# Mus musculus Slc29a2 (Equilibrative nucleoside transporter 2)

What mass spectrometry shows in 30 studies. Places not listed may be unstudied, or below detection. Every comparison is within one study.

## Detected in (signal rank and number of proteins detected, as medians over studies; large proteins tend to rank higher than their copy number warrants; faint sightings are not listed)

cortex: rank 2500 of 6700 (1 study)
primary neurons: rank 3500 of 9200 (1 study)
brain: rank 3600 of 7500 (7 studies, 3200 to 5000)
cortical neurons: rank 3600 of 6500 (2 studies, 3100 to 4100)
hippocampal neurons: rank 4000 of 7300 (2 studies, 3500 to 4600)
mini-oocytes: rank 3700 of 6000 (1 study)
BV-2 cells: rank 4100 of 7100 (2 studies, 2900 to 5300)
retina: rank 4200 of 7300 (1 study)
cerebral cortex: rank 3500 of 5000 (1 study)
spinal cord: rank 4600 of 6900 (1 study)
striatum: rank 4900 of 7200 (2 studies, 3700 to 6100)
hepatoma cells: rank 5500 of 8600 (1 study)
thalamus: rank 5600 of 8800 (1 study)
IMG microglial cells: rank 5700 of 8100 (1 study)

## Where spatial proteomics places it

plasma membrane: E14TG2a cells

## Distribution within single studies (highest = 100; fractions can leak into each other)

dorsal spinal cord 100, dorsal root ganglion 38
fractions of 4T1 cells: small extracellular vesicles 100, motile vesicles 63, 2800 g pellet 32, large extracellular vesicles 27, down to blebbisomes 16

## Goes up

primary B cells from mouse lymph nodes; activated vs naive: quantified only in Activated control (n=3)
CD8+ T cells from wild-type mice; CD3/CD28 stimulation for 48 h vs not stimulated, Foxk1 knockout: quantified only in KO 48 h (n=4)
oocyte-like cells (mini-oocytes) induced in culture from mouse embryonic stem cells vs fully grown oocytes collected from ovaries of mice; 4F mini-oocytes (day 21) vs in vivo fully grown oocytes: 1.5× (n=3)

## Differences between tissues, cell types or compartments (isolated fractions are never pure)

extracellular vesicles from mouse 4T1 breast cancer cells; MoVes vs large EVs: 2× higher (n=3)
Mus musculus; dorsal spinal cord vs dorsal root ganglia: 2.7× higher (n=6)
Mus musculus T-cell blasts; TIS vs parental cell lysate: quantified only in CD4 TIS (n=3)
Mus musculus T-cell blasts; TIS vs parental cell lysate: quantified only in CD8 TIS (n=3)